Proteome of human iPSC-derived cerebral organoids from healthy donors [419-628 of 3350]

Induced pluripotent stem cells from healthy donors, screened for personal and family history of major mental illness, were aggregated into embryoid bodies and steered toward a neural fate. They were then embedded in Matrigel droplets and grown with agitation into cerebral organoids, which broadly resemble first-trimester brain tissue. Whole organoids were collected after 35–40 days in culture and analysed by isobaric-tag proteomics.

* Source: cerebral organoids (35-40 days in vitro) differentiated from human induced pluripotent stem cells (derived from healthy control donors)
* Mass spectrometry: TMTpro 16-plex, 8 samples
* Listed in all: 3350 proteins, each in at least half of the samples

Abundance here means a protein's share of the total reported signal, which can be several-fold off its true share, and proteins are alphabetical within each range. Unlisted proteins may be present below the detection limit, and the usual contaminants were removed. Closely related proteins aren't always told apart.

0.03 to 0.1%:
Gene name,Description
ACAT2,"Acetyl-CoA acetyltransferase, cytosolic"
ACO1/PDE2A,Cytoplasmic aconitate hydratase
ACO2,"Aconitate hydratase, mitochondrial"
ACTR1A,Alpha-centractin
ADAR,Double-stranded RNA-specific adenosine deaminase
AGRN,Agrin
AK2,"Adenylate kinase 2, mitochondrial"
ALDH6A1,"Methylmalonate-semialdehyde/malonate-semialdehyde dehydrogenase [acylating], mitochondrial"
ALDH9A1,4-trimethylaminobutyraldehyde dehydrogenase
ALDOC/ALDOB,Fructose-bisphosphate aldolase C
ANP32B,Acidic leucine-rich nuclear phosphoprotein 32 family member B
ANXA4,Annexin A4
APEH,Acylamino-acid-releasing enzyme
APEX1,DNA repair nuclease/redox regulator APEX1
API5,Apoptosis inhibitor 5
ARF1/ARF3,ADP-ribosylation factor 1
ARHGDIA,Rho GDP-dissociation inhibitor 1
ARPC4,Actin-related protein 2/3 complex subunit 4
ATP5PD,"ATP synthase peripheral stalk subunit d, mitochondrial"
ATP6V1B2/ATP6V1B1,"V-type proton ATPase subunit B, brain isoform"
BANF1,Barrier-to-autointegration factor
BASP1,Brain acid soluble protein 1
BCAP31,B-cell receptor-associated protein 31
BZW1,eIF5-mimic protein 2
CALD1,Caldesmon
CAPNS1/CAPNS2,Calpain small subunit 1
CAPZA1,F-actin-capping protein subunit alpha-1
CCAR2,Cell cycle and apoptosis regulator protein 2
CDC37,Hsp90 co-chaperone Cdc37
CLU,Clusterin
CNP,"2',3'-cyclic-nucleotide 3'-phosphodiesterase"
COL1A2,Collagen alpha-2(I) chain
COL6A1,Collagen alpha-1(VI) chain
COL6A3,Collagen alpha-3(VI) chain
COPB2,Coatomer subunit beta'
COPG1,Coatomer subunit gamma-1
COPS4,COP9 signalosome complex subunit 4
CPS1,"Carbamoyl-phosphate synthase [ammonia], mitochondrial"
CRABP2,Cellular retinoic acid-binding protein 2
CTNNA1,Catenin alpha-1
CTSB,Cathepsin B
CTSD,Cathepsin D
DCN,Decorin
DCTN1,Dynactin subunit 1
DCTN2,Dynactin subunit 2
DCX,Neuronal migration protein doublecortin
DDX1,ATP-dependent RNA helicase DDX1
DECR1,"2,4-dienoyl-CoA reductase [(3E)-enoyl-CoA-producing], mitochondrial"
DEK,Protein DEK
DHX15,ATP-dependent RNA helicase DHX15
DLST,"Dihydrolipoyllysine-residue succinyltransferase component of 2-oxoglutarate dehydrogenase complex, mitochondrial"
DNAJA1,DnaJ homolog subfamily A member 1
DNAJC8,DnaJ homolog subfamily C member 8
DPP4,Dipeptidyl peptidase 4
DSP,Desmoplakin
EEF1B2,Elongation factor 1-beta
EEF1D,Elongation factor 1-delta
EIF2S1,Eukaryotic translation initiation factor 2 subunit 1
EIF3B,Eukaryotic translation initiation factor 3 subunit B
EIF3E,Eukaryotic translation initiation factor 3 subunit E
EIF3L,Eukaryotic translation initiation factor 3 subunit L
EIF4B,Eukaryotic translation initiation factor 4B
ELOB,Elongin-B
ERH,Enhancer of rudimentary homolog
ERLIN2,Erlin-2
FABP1/PRDM10,"Fatty acid-binding protein, liver"
FABP5/FABP5P3,Fatty acid-binding protein 5
FBLN1,Fibulin-1
FBN2,Fibrillin-2
FDPS,Farnesyl pyrophosphate synthase
FEN1,Flap endonuclease 1
FH,"Fumarate hydratase, mitochondrial"
FUS,RNA-binding protein FUS
GLO1,Lactoylglutathione lyase
GNAI2/GNAT1/GNAT2/…,Guanine nucleotide-binding protein G(i) subunit alpha-2
GNB1,Guanine nucleotide-binding protein G(I)/G(S)/G(T) subunit beta-1
GOT1,"Aspartate aminotransferase, cytoplasmic"
GPAA1,GPI-anchor transamidase component GPAA1
GSPT1,Eukaryotic peptide chain release factor GTP-binding subunit ERF3A
H1-10,Histone H1.10
HADHB,"Trifunctional enzyme subunit beta, mitochondrial"
HDLBP,Vigilin
HNRNPDL,Heterogeneous nuclear ribonucleoprotein D-like
HNRNPUL1,Heterogeneous nuclear ribonucleoprotein U-like protein 1
HSD17B10,3-hydroxyacyl-CoA dehydrogenase type-2
HSD17B4,Peroxisomal multifunctional enzyme type 2
IDI1/IDI2,Isopentenyl-diphosphate Delta-isomerase 1
ILF2,Interleukin enhancer-binding factor 2
IMMT,MICOS complex subunit MIC60
ISYNA1,Inositol-3-phosphate synthase 1
KCTD12/KCTD16,BTB/POZ domain-containing protein KCTD12
KDM1A,Lysine-specific histone demethylase 1A
KLC1,Kinesin light chain 1
LAP3,Cytosol aminopeptidase
LARS1,"Leucine--tRNA ligase, cytoplasmic"
LDHA,L-lactate dehydrogenase A chain
LGALS3,Galectin-3
LRRC47,Leucine-rich repeat-containing protein 47
LUC7L2/FMC1,Putative RNA-binding protein Luc7-like 2
MAGOH/MAGOHB,Protein mago nashi homolog
MAP1LC3B/MAP1LC3B2,Microtubule-associated protein 1 light chain 3 beta
MARCKSL1,MARCKS-related protein
MARS1,"Methionine--tRNA ligase, cytoplasmic"
MCM2,DNA replication licensing factor MCM2
MCM5,DNA replication licensing factor MCM5
MCM6,DNA replication licensing factor MCM6
MSH2,DNA mismatch repair protein Msh2
MYL1/MYL3,"Myosin light chain 1/3, skeletal muscle isoform"
MYL12A/MYL12B/MYL9,Myosin regulatory light chain 12A
NACA,Nascent polypeptide-associated complex subunit alpha
NANS,N-acetylneuraminate-9-phosphate synthase
NARS1,"Asparagine--tRNA ligase, cytoplasmic"
NID2,Nidogen-2
NOP56,Nucleolar protein 56
NSFL1C,NSFL1 cofactor p47
NUDC,Nuclear migration protein nudC
OAT,"Ornithine aminotransferase, mitochondrial"
OGA,Protein O-GlcNAcase
PAFAH1B3,Platelet-activating factor acetylhydrolase IB subunit alpha1
PCYOX1,Prenylcysteine oxidase 1
PDCD6IP,Programmed cell death 6-interacting protein
PDHB,"Pyruvate dehydrogenase E1 component subunit beta, mitochondrial"
PDIA6,Protein disulfide-isomerase A6
PDS5B,Sister chromatid cohesion protein PDS5 homolog B
PFKL,"ATP-dependent 6-phosphofructokinase, liver type"
PFKP,"ATP-dependent 6-phosphofructokinase, platelet type"
PFN2,Profilin-2
PGM1,Phosphoglucomutase-1
PHPT1,14 kDa phosphohistidine phosphatase
PLIN3,Perilipin-3
PLOD1,"Procollagen-lysine,2-oxoglutarate 5-dioxygenase 1"
POR,NADPH--cytochrome P450 reductase
PPA1,Inorganic pyrophosphatase
PPP1CB,Serine/threonine-protein phosphatase PP1-beta catalytic subunit
PPP2CB,Serine/threonine-protein phosphatase 2A catalytic subunit beta isoform
PPP2R2A/PPP2R2C/PPP2R2B,Serine/threonine-protein phosphatase 2A 55 kDa regulatory subunit B alpha isoform
PSMA4,Proteasome subunit alpha type-4
PSMB2,Proteasome subunit beta type-2
PSMB5,Proteasome subunit beta type-5
PSMB7,Proteasome subunit beta type-7
PSMC1,26S proteasome regulatory subunit 4
PSMC4,26S proteasome regulatory subunit 6B
PSMC5,26S proteasome regulatory subunit 8
PSMD11,26S proteasome non-ATPase regulatory subunit 11
PSMD12,26S proteasome non-ATPase regulatory subunit 12
PSMD2,26S proteasome non-ATPase regulatory subunit 2
PSME2,Proteasome activator complex subunit 2
PSPC1,Paraspeckle component 1
PTMA,Prothymosin alpha
PTMS,Parathymosin
QARS1,Glutamine--tRNA ligase
QPRT,Nicotinate-nucleotide pyrophosphorylase [carboxylating]
RAB14,Ras-related protein Rab-14
RARS1,"Arginine--tRNA ligase, cytoplasmic"
RCC2,Protein RCC2
RCN2,Reticulocalbin-2
RHOA,Transforming protein RhoA
RNH1,Ribonuclease inhibitor
RPL14,Large ribosomal subunit protein eL14
RPL19,Large ribosomal subunit protein eL19
RPL23A,Large ribosomal subunit protein uL23
RPL24,Large ribosomal subunit protein eL24
RPL9,Large ribosomal subunit protein uL6
RPS11,Small ribosomal subunit protein uS17
RPS14,Small ribosomal subunit protein uS11
RPS15A,Small ribosomal subunit protein uS8
RPS16,Small ribosomal subunit protein uS9
RPS23,Small ribosomal subunit protein uS12
RPS25,Small ribosomal subunit protein eS25
RUVBL1,RuvB-like 1
S100A13,Protein S100-A13
SAE1,SUMO-activating enzyme subunit 1
SAP18,Histone deacetylase complex subunit SAP18
SEC23A,Protein transport protein Sec23A
SEPTIN11,Septin-11
SEPTIN9,Septin-9
SERBP1,SERPINE1 mRNA-binding protein 1
SERPINB6,Serpin B6
SET/SETSIP,Protein SET
SF3A1,Splicing factor 3A subunit 1
SF3B2,Splicing factor 3B subunit 2
SGTA,Small glutamine-rich tetratricopeptide repeat-containing protein alpha
SH3BGRL,Adapter SH3BGRL
SMARCA4,SWI/SNF-related matrix-associated actin-dependent regulator of chromatin subfamily A member 4
SMC1A,Structural maintenance of chromosomes protein 1A
SMC3,Structural maintenance of chromosomes protein 3
SNRPB/SNRPN,Small nuclear ribonucleoprotein-associated proteins B and B'
SNRPD2,Small nuclear ribonucleoprotein Sm D2
SNX6/SNX32,Sorting nexin-6
SOD1,Superoxide dismutase [Cu-Zn]
SRI,Sorcin
SRP14,Signal recognition particle 14 kDa protein
SRSF2/SRSF8,Serine/arginine-rich splicing factor 2
STRAP,Serine-threonine kinase receptor-associated protein
STT3A,Dolichyl-diphosphooligosaccharide--protein glycosyltransferase subunit STT3A
SYNCRIP,Heterogeneous nuclear ribonucleoprotein Q
TAGLN3,Transgelin-3
TARDBP,TAR DNA-binding protein 43
TFAM,"Transcription factor A, mitochondrial"
TMED9,Transmembrane emp24 domain-containing protein 9
TPR,Nucleoprotein TPR
TRAP1,"Heat shock protein 75 kDa, mitochondrial"
TSN,Translin
TXNRD1,"Thioredoxin reductase 1, cytoplasmic"
UGGT1,UDP-glucose:glycoprotein glucosyltransferase 1
UGP2,UTP--glucose-1-phosphate uridylyltransferase
USO1/DENND4C,General vesicular transport factor p115
VPS29,Vacuolar protein sorting-associated protein 29
VPS35,Vacuolar protein sorting-associated protein 35
YWHAH,14-3-3 protein eta